## PE P-18:0_16:1

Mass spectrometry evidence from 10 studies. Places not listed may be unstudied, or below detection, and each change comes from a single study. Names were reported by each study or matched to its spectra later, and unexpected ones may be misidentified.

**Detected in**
  blood plasma (Homo sapiens) [1 study]
  MCF-7 cells (Homo sapiens) [1 study]
  T-47D cells (Homo sapiens) [1 study]
  A549 cells (Homo sapiens) [1 study]
  adipocyte spheroids (Homo sapiens) [1 study]
  bone marrow-derived macrophages (Mus musculus) [1 study]
  liver (Mus musculus) [1 study]
  embryonic fibroblasts (Mus musculus) [1 study]
  mPDAC1 cells (Mus musculus) [1 study]
  pancreatic cancer cells (Mus musculus) [1 study]
  spleen (Myotis lucifugus) [1 study]
  spleen (Myotis lucifugus with Pseudogymnoascus destructans) [1 study]
  white adipose tissue (Myotis lucifugus) [1 study]

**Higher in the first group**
  TLR2 ligand (48 h) vs untreated — bone marrow-derived macrophages from male C57BL/6J mice — 2.9× (n=4)
  TLR7 ligand (48 h) vs untreated — bone marrow-derived macrophages from male C57BL/6J mice — 7.7× (n=4)
  TLR9 ligand (48 h) vs untreated — bone marrow-derived macrophages from male C57BL/6J mice — 7.5× (n=4)
  TLR2 ligand (24 h) vs untreated — bone marrow-derived macrophages differentiated in culture from C57BL/6J mice — 1.5× (n=4)
  TLR7 ligand (24 h) vs untreated — bone marrow-derived macrophages differentiated in culture from C57BL/6J mice — 1.9× (n=4)
  TLR9 ligand (24 h) vs untreated — bone marrow-derived macrophages differentiated in culture from C57BL/6J mice — 1.6× (n=4)
  TLR2 ligand (48 h) vs untreated — bone marrow-derived macrophages differentiated in culture from C57BL/6J mice — 3.2× (n=4); this study has 2 more such comparisons
  TLR2 ligand (48 h) vs untreated, wild type — bone marrow-derived macrophages from C57BL/6J mice — 2.9× (n=4)
  TLR2 ligand (48 h) vs untreated, TRIF knockout — bone marrow-derived macrophages from C57BL/6J mice — 2.6× (n=4)
  TLR4 ligand (48 h) vs untreated, TRIF knockout — bone marrow-derived macrophages from C57BL/6J mice — 2.4× (n=3)
  TLR2 ligand (48 h) vs untreated — bone marrow-derived macrophages from C57BL/6J mice — 2.6× (n=4)
  TLR7 ligand (48 h) vs untreated — bone marrow-derived macrophages from C57BL/6J mice — 3.8× (n=4)
  TLR9 ligand (48 h) vs untreated — bone marrow-derived macrophages from C57BL/6J mice — 3.3× (n=4)
  TLR4 ligand vs untreated — bone marrow-derived macrophages from C57BL/6J mice, wild-type — 2.4× (n=4)
  TLR4 ligand vs untreated, in IFNAR knockout cells — bone marrow-derived macrophages from C57BL/6J mice, IFNAR knockout — 2.3× (n=4)
  acute 5% CCl4 vs olive oil control — liver of adult male mice — 1.6× (n=6)
  lipid-depleted vs lipid-replete serum, in RPMI — KrasG12D; Trp53-null mouse pancreatic ductal adenocarcinoma cells (mPDAC1) cultured in RPMI-1640 — 4.7× (n=3)
  lipid-depleted vs lipid-replete serum, in TIFM — KrasG12D; Trp53-null mouse pancreatic ductal adenocarcinoma cells (mPDAC1) cultured in TIFM — 2.4× (n=3)

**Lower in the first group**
  acetylated LDL preload vs untreated — bone marrow-derived macrophages from male C57BL/6J mice — 1.6× (n=4)
  TLR3 ligand (48 h) vs untreated — bone marrow-derived macrophages differentiated in culture from C57BL/6J mice — 1.6× (n=4)
  TLR3 ligand (48 h) vs untreated, wild type — bone marrow-derived macrophages from C57BL/6J mice — 1.5× (n=3)
  TLR3 ligand vs untreated — bone marrow-derived macrophages from C57BL/6J mice, wild-type — 1.6× (n=4)
  giredestrant (7 days) vs DMSO — human MCF-7 breast cancer cells — 2× (n=4)
  giredestrant (14 days) vs DMSO — human MCF-7 breast cancer cells — 1.9× (n=4)
  giredestrant plus palbociclib (7 days) vs DMSO — human MCF-7 breast cancer cells — 2.1× (n=4)